Title: Gallus gallus WD repeat domain phosphoinositide-interacting protein 3 (WDR45B) [A0A1D5PQ56]

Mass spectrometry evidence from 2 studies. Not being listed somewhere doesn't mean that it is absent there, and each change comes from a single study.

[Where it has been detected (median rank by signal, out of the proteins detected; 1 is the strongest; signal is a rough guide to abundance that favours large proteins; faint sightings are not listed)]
liver — rank 3100 of 5300 (1 study)
chondrogenic micromass culture — rank 3700 of 5900 (1 study)

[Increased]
chondrogenic micromass cultures from chicken embryonic limb bud chondroprogenitor cells; day 15 vs day 1 of chondrogenic culture: 1.6x (n=3)
chondrogenic micromass cultures from chicken embryonic limb bud chondroprogenitor cells; day 6 vs day 1 of chondrogenic culture: 1.6x (n=3)